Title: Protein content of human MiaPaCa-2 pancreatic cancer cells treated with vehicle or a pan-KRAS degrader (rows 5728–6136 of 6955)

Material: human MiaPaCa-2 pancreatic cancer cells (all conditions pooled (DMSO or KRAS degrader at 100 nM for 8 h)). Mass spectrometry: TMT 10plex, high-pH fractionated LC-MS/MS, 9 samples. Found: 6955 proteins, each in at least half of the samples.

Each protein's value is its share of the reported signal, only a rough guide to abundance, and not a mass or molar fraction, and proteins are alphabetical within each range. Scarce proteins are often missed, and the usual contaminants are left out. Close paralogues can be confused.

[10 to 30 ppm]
gene,description
AASS,"Alpha-aminoadipic semialdehyde synthase, mitochondrial"
ABHD6,Monoacylglycerol lipase ABHD6
ACOX3,Peroxisomal acyl-coenzyme A oxidase 3
ACP6,Lysophosphatidic acid phosphatase type 6
ADSS1,Adenylosuccinate synthetase isozyme 1
AGPAT1,1-acyl-sn-glycerol-3-phosphate acyltransferase alpha
AGTPBP1,Cytosolic carboxypeptidase 1
AHDC1,Transcription factor Gibbin
ALAS1,"5-aminolevulinate synthase, non-specific, mitochondrial"
ALG6,"Dolichyl pyrophosphate Man9GlcNAc2 alpha-1,3-glucosyltransferase"
ALKBH1,Nucleic acid dioxygenase ALKBH1
AMD1,S-adenosylmethionine decarboxylase proenzyme
AMFR,E3 ubiquitin-protein ligase AMFR
ANKRD40/ANKRD40CL,Ankyrin repeat domain-containing protein 40
AP1AR,AP-1 complex-associated regulatory protein
AP5B1,AP-5 complex subunit beta-1
APPBP2,Amyloid protein-binding protein 2
APTX,Aprataxin
ARHGAP11A,Rho GTPase-activating protein 11A
ARHGAP29,Rho GTPase-activating protein 29
ARL6IP6,ADP-ribosylation factor-like protein 6-interacting protein 6
ARNT,Aryl hydrocarbon receptor nuclear translocator
ASNSD1,Asparagine synthetase domain-containing protein 1
ASXL2,Putative Polycomb group protein ASXL2
ATP1A3,Sodium/potassium-transporting ATPase subunit alpha-3
ATP2B1/ATP2B2,Plasma membrane calcium-transporting ATPase 1
ATP6V0A2,V-type proton ATPase 116 kDa subunit a 2
B4GALT3,"Beta-1,4-galactosyltransferase 3"
B4GALT5,"Beta-1,4-galactosyltransferase 5"
B4GAT1,"Beta-1,4-glucuronyltransferase 1"
BAD,Bcl2-associated agonist of cell death
BANP,Protein BANP
BCL3,B-cell lymphoma 3 protein
BLOC1S4,Biogenesis of lysosome-related organelles complex 1 subunit 4
BMPR2,Bone morphogenetic protein receptor type-2
BORCS6,BLOC-1-related complex subunit 6
BRAF,Serine/threonine-protein kinase B-raf
BRI3BP,BRI3-binding protein
BTD,Biotinidase
C18orf21,UPF0711 protein C18orf21
C6orf47,Uncharacterized protein C6orf47
CALCOCO1,Calcium-binding and coiled-coil domain-containing protein 1
CAMSAP3,Calmodulin-regulated spectrin-associated protein 3
CAPN15/DCDC1,Calpain-15
CASP6,Caspase-6
CASP9,Caspase-9
CBX2,Chromobox protein homolog 2
CCDC174,Coiled-coil domain-containing protein 174
CCDC85C,Coiled-coil domain-containing protein 85C
CCDC88C,Protein Daple
CCHCR1,Coiled-coil alpha-helical rod protein 1
CCNC,Cyclin-C
CD99,CD99 antigen
CDC26,Anaphase-promoting complex subunit CDC26
CDC6,Cell division control protein 6 homolog
CDKN2C,Cyclin-dependent kinase 4 inhibitor C
CDT1,DNA replication factor Cdt1
CENPL,Centromere protein L
CENPM,Centromere protein M
CENPT,Centromere protein T
CEP128,Centrosomal protein of 128 kDa
CEP57,Centrosomal protein of 57 kDa
CEP89,Centrosomal protein of 89 kDa
CERS5,Ceramide synthase 5
CES3,Carboxylesterase 3
CHPF2,Chondroitin sulfate glucuronyltransferase
CHST3,Carbohydrate sulfotransferase 3
CIAO3,Cytosolic iron-sulfur assembly component 3
CINP,Cyclin-dependent kinase 2-interacting protein
CLDN4/CLDN9/CLDN6/…,Claudin-4
COQ10B,"Coenzyme Q-binding protein COQ10 homolog B, mitochondrial"
COQ3,"Ubiquinone biosynthesis O-methyltransferase, mitochondrial"
COX20,"Cytochrome c oxidase assembly protein COX20, mitochondrial"
CPTP,Ceramide-1-phosphate transfer protein
CRCP,DNA-directed RNA polymerase III subunit RPC9
CRIM1,Cysteine-rich motor neuron 1 protein
CRY1,Cryptochrome-1
CSNK1E,Casein kinase I isoform epsilon
CSNK1G1,Casein kinase I isoform gamma-1
CTBS,Di-N-acetylchitobiase
CTC1,CST complex subunit CTC1
CTDNEP1,CTD nuclear envelope phosphatase 1
CTDSP1,Carboxy-terminal domain RNA polymerase II polypeptide A small phosphatase 1
CXorf38,Uncharacterized protein CXorf38
CYBC1,Cytochrome b-245 chaperone 1
DBF4,Protein DBF4 homolog A
DDR2,Discoidin domain-containing receptor 2
DEPDC1B,DEP domain-containing protein 1B
DERL1,Derlin-1
DERPC,Decreased expression in renal and prostate cancer protein
DESI2,Deubiquitinase DESI2
DGAT1,Diacylglycerol O-acyltransferase 1
DGKE,Diacylglycerol kinase epsilon
DLG5,Disks large homolog 5
DNAJB4,DnaJ homolog subfamily B member 4
DNAJC30,"DnaJ homolog subfamily C member 30, mitochondrial"
DNLZ,DNL-type zinc finger protein
DNMT3A/DNMT3B,DNA (cytosine-5)-methyltransferase 3A
DOLPP1,Dolichyldiphosphatase 1
DSTYK,Dual serine/threonine and tyrosine protein kinase
DTNBP1,Dysbindin
DVL2,Segment polarity protein dishevelled homolog DVL-2
DVL3,Segment polarity protein dishevelled homolog DVL-3
EBPL,Emopamil-binding protein-like
EEF1AKMT2,EEF1A lysine methyltransferase 2
EIF2AK3,Eukaryotic translation initiation factor 2-alpha kinase 3
EPB41L1,Band 4.1-like protein 1
EPPK1,Epiplakin
ERCC5,DNA excision repair protein ERCC-5
ERICH1,Glutamate-rich protein 1
ERO1B,ERO1-like protein beta
ESCO2,N-acetyltransferase ESCO2
ETFRF1,Electron transfer flavoprotein regulatory factor 1
EVI5,Ecotropic viral integration site 5 protein homolog
FAM107B,Protein FAM107B
FAM133B,Protein FAM133B
FAM193B,Protein FAM193B
FAM98C,Protein FAM98C
FANCB,Fanconi anemia group B protein
FANCL,E3 ubiquitin-protein ligase FANCL
FARP1,"FERM, ARHGEF and pleckstrin domain-containing protein 1"
FASTK,Fas-activated serine/threonine kinase
FBLIM1,Filamin-binding LIM protein 1
FBLL1,RNA 2'-O-methyltransferase FBLL1
FERRY3,Ferry endosomal RAB5 effector complex subunit 3
FHIP2B,FHF complex subunit HOOK-interacting protein 2B
FOSL1,Fos-related antigen 1
FOXJ2,Forkhead box protein J2
FOXO6/FOXO1/FOXO3/…,Forkhead box protein O6
FOXRED2,FAD-dependent oxidoreductase domain-containing protein 2
FRMD8,FERM domain-containing protein 8
FUT8,"Alpha-(1,6)-fucosyltransferase"
FZD8,Frizzled-8
GALC,Galactocerebrosidase
GALNT4,Polypeptide N-acetylgalactosaminyltransferase 4
GAS1,Growth arrest-specific protein 1
GDAP2,Ganglioside-induced differentiation-associated protein 2
GFAP,Glial fibrillary acidic protein
GIT2,ARF GTPase-activating protein GIT2
GLRX2,"Glutaredoxin-2, mitochondrial"
GLT8D1,Glycosyltransferase 8 domain-containing protein 1
GMEB1,Glucocorticoid modulatory element-binding protein 1
GOLM2,Protein GOLM2
GORASP1,Golgi reassembly-stacking protein 1
GPS2,G protein pathway suppressor 2
GRPEL2,"GrpE protein homolog 2, mitochondrial"
GSTM4,Glutathione S-transferase Mu 4
GTF2A1,Transcription initiation factor IIA subunit 1
GTPBP3,"5-taurinomethyluridine-[tRNA] synthase subunit GTPB3, mitochondrial"
H2AC21,Histone H2A type 2-B
HEMK2,Methyltransferase HEMK2
HIGD1A,"HIG1 domain family member 1A, mitochondrial"
HMGXB4,HMG domain-containing protein 4
HOOK2,Protein Hook homolog 2
HYCC1,Hyccin
ICOSLG,ICOS ligand
IFRD1,Interferon-related developmental regulator 1
IFT172,Intraflagellar transport protein 172 homolog
IFT80,Intraflagellar transport protein 80 homolog
IGFBP6,Insulin-like growth factor-binding protein 6
IL1RAPL1,Interleukin-1 receptor accessory protein-like 1
ING1,Inhibitor of growth protein 1
ING4,Inhibitor of growth protein 4
ING5,Inhibitor of growth protein 5
INO80,Chromatin-remodeling ATPase INO80
INO80C,INO80 complex subunit C
INO80E,INO80 complex subunit E
INPP1,Inositol polyphosphate 1-phosphatase
IQSEC2,IQ motif and SEC7 domain-containing protein 2
ISCA1,"Iron-sulfur cluster assembly 1 homolog, mitochondrial"
ITM2C,Integral membrane protein 2C
ITPKC,Inositol-trisphosphate 3-kinase C
ITPRIP,"Inositol 1,4,5-trisphosphate receptor-interacting protein"
IVNS1ABP,Influenza virus NS1A-binding protein
JUN,Transcription factor Jun
KAT5,Histone acetyltransferase KAT5
KAZN,Kazrin
KCMF1,E3 ubiquitin-protein ligase KCMF1
KCNAB2,Voltage-gated potassium channel subunit beta-2
KIAA0930,Uncharacterized protein KIAA0930
KLHDC4,Kelch domain-containing protein 4
L1CAM,Neural cell adhesion molecule L1
LAGE3,EKC/KEOPS complex subunit LAGE3
LAMTOR3,Ragulator complex protein LAMTOR3
LAMTOR4,Ragulator complex protein LAMTOR4
LDHD,"Probable D-lactate dehydrogenase, mitochondrial"
LHPP,Phospholysine phosphohistidine inorganic pyrophosphate phosphatase
LIN54,Protein lin-54 homolog
LMBR1,Limb region 1 protein homolog
LPIN3,Phosphatidate phosphatase LPIN3
LRIG2,Leucine-rich repeats and immunoglobulin-like domains protein 2
LRP10,Low-density lipoprotein receptor-related protein 10
LRRC14,Leucine-rich repeat-containing protein 14
LYRM4,LYR motif-containing protein 4
LZTR1,Leucine-zipper-like transcriptional regulator 1
MACF1,"Microtubule-actin cross-linking factor 1, isoforms 6/7"
MACROD1,ADP-ribose glycohydrolase MACROD1
MAF1,Repressor of RNA polymerase III transcription MAF1 homolog
MANEAL,"Glycoprotein endo-alpha-1,2-mannosidase-like protein"
MAP1A,Microtubule-associated protein 1A
MAP4K3,Mitogen-activated protein kinase kinase kinase kinase 3
MARCHF6,E3 ubiquitin-protein ligase MARCHF6
MAX,Protein max
MAZ,Myc-associated zinc finger protein
MCRIP1,Mapk-regulated corepressor-interacting protein 1
MCRS1,Microspherule protein 1
MED18,Mediator of RNA polymerase II transcription subunit 18
MIGA2,Mitoguardin 2
MINDY1,Ubiquitin carboxyl-terminal hydrolase MINDY-1
MLKL,Mixed lineage kinase domain-like protein
MLPH,Melanophilin
MMADHC,Cobalamin trafficking protein CblD
MRGBP,MRG/MORF4L-binding protein
MRM1,"rRNA methyltransferase 1, mitochondrial"
MRPL27,Large ribosomal subunit protein bL27m
MRPL33,Large ribosomal subunit protein bL33m
MRPS11,Small ribosomal subunit protein uS11m
MRPS21,Small ribosomal subunit protein bS21m
MT-ND5,NADH-ubiquinone oxidoreductase chain 5
MTERF1,"Transcription termination factor 1, mitochondrial"
MTF1,Metal regulatory transcription factor 1
MTFMT,"Methionyl-tRNA formyltransferase, mitochondrial"
MTFR1L,Mitochondrial fission regulator 1-like
MTMR3,"Phosphatidylinositol-3,5-bisphosphate 3-phosphatase MTMR3"
MYBL2,Myb-related protein B
MYH16,Putative uncharacterized protein MYH16
MYO1B,Unconventional myosin-Ib
MYO9A,Unconventional myosin-IXa
NAA40,N-alpha-acetyltransferase 40
NANP,N-acylneuraminate-9-phosphatase
NAXD,ATP-dependent (S)-NAD(P)H-hydrate dehydratase
NCAPH2,Condensin-2 complex subunit H2
NCOA3,Nuclear receptor coactivator 3
NDEL1,Nuclear distribution protein nudE-like 1
NDOR1,NADPH-dependent diflavin oxidoreductase 1
NDUFB3,NADH dehydrogenase [ubiquinone] 1 beta subcomplex subunit 3
NEBL,Nebulette
NFIB,Nuclear factor 1 B-type
NGLY1,Peptide-N(4)-(N-acetyl-beta-glucosaminyl)asparagine amidase
NKIRAS2,NF-kappa-B inhibitor-interacting Ras-like protein 2
NME6,Nucleoside diphosphate kinase 6
NOMO1,BOS complex subunit NOMO1
NOS1AP,Carboxyl-terminal PDZ ligand of neuronal nitric oxide synthase protein
NPHP4,Nephrocystin-4
NR2F2,COUP transcription factor 2
NRBF2,Nuclear receptor-binding factor 2
NRROS,Transforming growth factor beta activator LRRC33
NRSN2,Neurensin-2
NTHL1,Endonuclease III-like protein 1
NUDT2,Bis(5'-nucleosyl)-tetraphosphatase [asymmetrical]
NUDT8,Mitochondrial coenzyme A diphosphatase NUDT8
OSCP1,Protein OSCP1
OSMR,Oncostatin-M-specific receptor subunit beta
OSTF1,Osteoclast-stimulating factor 1
PABIR2,PABIR family member 2
PACC1,Proton-activated chloride channel
PACSIN1,Protein kinase C and casein kinase substrate in neurons protein 1
PAIP2,Polyadenylate-binding protein-interacting protein 2
PAN3,PAN2-PAN3 deadenylation complex subunit PAN3
PANK3,Pantothenate kinase 3
PCBP4,Poly(rC)-binding protein 4
PCIF1,mRNA (2'-O-methyladenosine-N(6)-)-methyltransferase
PCMTD1,Protein-L-isoaspartate O-methyltransferase domain-containing protein 1
PDE6D,"Retinal rod rhodopsin-sensitive cGMP 3',5'-cyclic phosphodiesterase subunit delta"
PDZD11,PDZ domain-containing protein 11
PGK2,Phosphoglycerate kinase 2
PGPEP1,Pyroglutamyl-peptidase 1
PIAS4,E3 SUMO-protein ligase PIAS4
PIK3C2B,Phosphatidylinositol 4-phosphate 3-kinase C2 domain-containing subunit beta
PITX1,Pituitary homeobox 1
PLEKHA4,Pleckstrin homology domain-containing family A member 4
PLEKHF1,Pleckstrin homology domain-containing family F member 1
PLP2,Proteolipid protein 2
PNPLA8,Calcium-independent phospholipase A2-gamma
POC1A,POC1 centriolar protein homolog A
POC5,Centrosomal protein POC5
POLG2,DNA polymerase subunit gamma-2
POLQ,DNA polymerase theta
PPP1R12C,Protein phosphatase 1 regulatory subunit 12C
PPP3CB,Serine/threonine-protein phosphatase 2B catalytic subunit beta isoform
PRKACB,cAMP-dependent protein kinase catalytic subunit beta
PRKCZ,Protein kinase C zeta type
PRMT7,Protein arginine N-methyltransferase 7
PRR12,Proline-rich protein 12
PRTFDC1,Phosphoribosyltransferase domain-containing protein 1
PSMG3,Proteasome assembly chaperone 3
PTPN3,Tyrosine-protein phosphatase non-receptor type 3
PXMP4,Peroxisomal membrane protein 4
QSOX1,Sulfhydryl oxidase 1
RAB27A,Ras-related protein Rab-27A
RAB28,Ras-related protein Rab-28
RAB33B/RAB33A,Ras-related protein Rab-33B
RABIF,Guanine nucleotide exchange factor MSS4
RAD51AP1,RAD51-associated protein 1
RASSF2,Ras association domain-containing protein 2
RCAN1,Calcipressin-1
RCE1,CAAX prenyl protease 2
REEP3,Receptor expression-enhancing protein 3
RHOB,Rho-related GTP-binding protein RhoB
RNF138,E3 ubiquitin-protein ligase RNF138
RNF166,E3 ubiquitin-protein ligase RNF166
RNF185,E3 ubiquitin-protein ligase RNF185
RNF5,E3 ubiquitin-protein ligase RNF5
RNF7,RING-box protein 2
RP9,Retinitis pigmentosa 9 protein
RPAIN,RPA-interacting protein
RPP14,Ribonuclease P protein subunit p14
RSPRY1,RING finger and SPRY domain-containing protein 1
RYBP,RING1 and YY1-binding protein
S100PBP,S100P-binding protein
SCD5,Stearoyl-CoA desaturase 5
SCLT1,Sodium channel and clathrin linker 1
SCNM1,Sodium channel modifier 1
SCYL3,Protein-associating with the carboxyl-terminal domain of ezrin
SDHD,"Succinate dehydrogenase [ubiquinone] cytochrome b small subunit, mitochondrial"
SEPSECS,O-phosphoseryl-tRNA(Sec) selenium transferase
SERINC1,Serine incorporator 1
SH2B1,SH2B adapter protein 1
SINHCAF,SIN3-HDAC complex-associated factor
SIRT2,NAD-dependent protein deacetylase sirtuin-2
SIRT6,NAD-dependent protein deacylase sirtuin-6
SIVA1,Apoptosis regulatory protein Siva
SLBP,Histone RNA hairpin-binding protein
SLC1A4,Neutral amino acid transporter A
SLC20A2,Sodium-dependent phosphate transporter 2
SLC25A25,Mitochondrial adenyl nucleotide antiporter SLC25A25
SLC25A29,Mitochondrial basic amino acids transporter
SLC25A35,Solute carrier family 25 member 35
SLC25A40,Mitochondrial glutathione transporter SLC25A40
SLC2A6,"Solute carrier family 2, facilitated glucose transporter member 6"
SLC35F2,Solute carrier family 35 member F2
SLC38A1,Sodium-coupled neutral amino acid symporter 1
SLC39A11,Zinc transporter ZIP11
SLC44A1,Choline transporter-like protein 1
SLC66A2,Solute carrier family 66 member 2
SLC67A1,Solute carrier family 67 member A1
SLC7A6,Y+L amino acid transporter 2
SLC9A7,Sodium/hydrogen exchanger 7
SNTA1,Alpha-1-syntrophin
SNX11,Sorting nexin-11
SNX33,Sorting nexin-33
SOS2,Son of sevenless homolog 2
SPINDOC,Spindlin interactor and repressor of chromatin-binding protein
SPOP,Speckle-type POZ protein
SPRED1,"Sprouty-related, EVH1 domain-containing protein 1"
SREBF1,Sterol regulatory element-binding protein 1
SRF,Serum response factor
SRGAP3,SLIT-ROBO Rho GTPase-activating protein 3
ST7/ST7L,Suppressor of tumorigenicity 7 protein
STARD3,StAR-related lipid transfer protein 3
STK32C,Serine/threonine-protein kinase 32C
SUFU,Suppressor of fused homolog
SURF1,Surfeit locus protein 1
SYNGR1,Synaptogyrin-1
TAF12,Transcription initiation factor TFIID subunit 12
TAF5L,TAF5-like RNA polymerase II p300/CBP-associated factor-associated factor 65 kDa subunit 5L
TAF8,Transcription initiation factor TFIID subunit 8
TAPBPL,Tapasin-related protein
TARBP2,RISC-loading complex subunit TARBP2
TBC1D12,TBC1 domain family member 12
TBC1D7,TBC1 domain family member 7
TCIRG1,V-type proton ATPase 116 kDa subunit a 3
TECPR1,Tectonin beta-propeller repeat-containing protein 1
TEDC1,Tubulin epsilon and delta complex protein 1
TEP1,Telomerase protein component 1
TFE3,Transcription factor E3
TFPT,TCF3 fusion partner
THEM4,Acyl-coenzyme A thioesterase THEM4
TIMM22,Mitochondrial import inner membrane translocase subunit Tim22
TLE1/TLE4,Transducin-like enhancer protein 1
TM7SF3,Transmembrane 7 superfamily member 3
TMBIM6,Bax inhibitor 1
TMEM19,Transmembrane protein 19
TMEM231,Transmembrane protein 231
TMEM39B,Transmembrane protein 39B
TMEM41A,Transmembrane protein 41A
TMEM41B,Transmembrane protein 41B
TNFAIP8L1,Tumor necrosis factor alpha-induced protein 8-like protein 1
TNFSF13B,Tumor necrosis factor ligand superfamily member 13B
TPRG1L,Tumor protein p63-regulated gene 1-like protein
TRAPPC14,Trafficking protein particle complex subunit 14
TRAPPC5,Trafficking protein particle complex subunit 5
TRIM47,E3 ubiquitin-protein ligase TRIM47
TRMT2B,tRNA (uracil-5-)-methyltransferase homolog B
TRPT1,tRNA 2'-phosphotransferase 1
TSC22D2,TSC22 domain family protein 2
TSEN15,tRNA-splicing endonuclease subunit Sen15
TTC17,Tetratricopeptide repeat protein 17
TTC39B,Tetratricopeptide repeat protein 39B
TUBA8,Tubulin alpha-8 chain
TVP23C/TVP23B,Golgi apparatus membrane protein TVP23 homolog C
UBL5,Ubiquitin-like protein 5
UNC119,Protein unc-119 homolog A
USB1,U6 snRNA phosphodiesterase 1
VAMP8,Vesicle-associated membrane protein 8
VMA12,Vacuolar ATPase assembly protein VMA12
VPS13B,Intermembrane lipid transfer protein VPS13B
VPS26B,Vacuolar protein sorting-associated protein 26B
WASHC3,WASH complex subunit 3
WDR45,WD repeat domain phosphoinositide-interacting protein 4
XRCC3,DNA repair protein XRCC3
YBEY,Endoribonuclease YbeY
YPEL5,Protein yippee-like 5
ZBTB8OS,Protein archease
ZER1,Protein zer-1 homolog
ZNF407,Zinc finger protein 407
ZNF593,Zinc finger protein 593
ZNF668,Zinc finger protein 668
ZNF771,Zinc finger protein 771